**HMX1 Heme-binding protein HMX1 in Saccharomyces cerevisiae**

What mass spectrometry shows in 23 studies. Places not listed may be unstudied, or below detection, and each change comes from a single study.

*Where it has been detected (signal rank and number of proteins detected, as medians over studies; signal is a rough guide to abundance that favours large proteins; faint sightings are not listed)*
- cultured cells | rank 1800 of 3600 (9 studies, middle half 1600 to 2100)
- meiotic cells | rank 1700 of 2600 (1 study)

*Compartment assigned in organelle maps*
- endoplasmic reticulum | yeast cells

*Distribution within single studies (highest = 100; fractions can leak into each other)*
- fractions of cultured cells: ER membranes, Rtn1 immunoisolation 100, carbonate-washed membranes 19, crude membranes 9, whole 5

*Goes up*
- tunicamycin (4 h) vs untreated — wild-type Saccharomyces cerevisiae cells grown in SCD medium — 3.6-fold (n=4)
- tunicamycin (2 h) vs untreated — wild-type Saccharomyces cerevisiae cells grown in SCD medium — 2.4-fold (n=4)
- rpn4 deletion vs wild type, both untreated — wild-type Saccharomyces cerevisiae cells grown in SCD medium — 3.5-fold (n=4)
- tunicamycin (4 h) vs untreated, in rpn4 deletion cells — wild-type Saccharomyces cerevisiae cells grown in SCD medium — 1.5-fold (n=4)
- Zeocin vs untreated, in wild-type cells — chromatin fraction of alpha-factor G1-arrested Saccharomyces cerevisiae cells — 1.4-fold (n=3)
- tryptophan-lacking vs tryptophan-containing medium, both in hydroxyurea — ymr1∆ inp53∆ mutant Saccharomyces cerevisiae cells — 4.2-fold (n=3)
- rrp6 deletion vs wild type, both naive — Saccharomyces cerevisiae BY4741 rrp6 deletion cells vs Saccharomyces cerevisiae BY4741 wild-type cells — 1.9-fold (n=4)
- ubc4 deletion vs wild type — exponentially growing Saccharomyces cerevisiae W303 cells in YEPD medium at 25 °C — 1.6-fold (n=3)
- 2 h glycerol at 37°C vs glucose, wild type — Saccharomyces cerevisiae BY4741 cells — 2.3-fold (n=4)
- 2 ug/ml tunicamycin (3 h) vs untreated — whole-cell homogenate of Saccharomyces cerevisiae (strain SSY122) cells grown in SCD medium — 5.5-fold (n=3)
- oleate vs glucose as carbon source — whole cells of Saccharomyces cerevisiae strain BY4741 — quantified only in oleate (n=4)
- glucose starvation in SC medium for 20 h vs exponential growth in glucose medium — haploid Saccharomyces cerevisiae cells grown in SCD medium — 2.5-fold (n=4)
- prior heat shock vs no heat shock, 1 h glucose starvation — haploid Saccharomyces cerevisiae cells grown in SCD medium — 1.9-fold (n=4)

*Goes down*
- nitrogen limitation (C/N 30) vs carbon limitation — Saccharomyces cerevisiae chemostat cultures at dilution rate 0.2 per hour — 1.9-fold (n=2)
- nitrogen limitation (C/N 50) vs carbon limitation — Saccharomyces cerevisiae chemostat cultures at dilution rate 0.2 per hour — 2.1-fold (n=2)
- nitrogen limitation (C/N 115) vs carbon limitation — Saccharomyces cerevisiae chemostat cultures at dilution rate 0.2 per hour — 2.7-fold (n=2)
- Hsf1 depletion with Msn2/Msn4 deletion vs control strain, at 42 °C for 30 min — Saccharomyces cerevisiae anchor-away strain cells — 1.7-fold (n=3)
- 2 h recovery vs YPE growth, wild type — Saccharomyces cerevisiae cells — 2.2-fold (n=3)
- 5 h vs 0 h in sporulation medium — diploid SK1 budding yeast cells — 1.9-fold (n=3)
- 10 h vs 0 h in sporulation medium — diploid SK1 budding yeast cells — 2-fold (n=3)
- atg13 deletion vs wild type, both under nitrogen starvation — Saccharomyces cerevisiae W303-derived yeast cells — 1.5-fold (n=3)
- atg13 pho81 double deletion vs wild type, both under nitrogen starvation — Saccharomyces cerevisiae W303-derived yeast cells — 1.6-fold (n=3)
- antimycin A vs no antimycin A, 20 h glucose starvation — haploid Saccharomyces cerevisiae cells grown in SCD medium — 2-fold (n=4)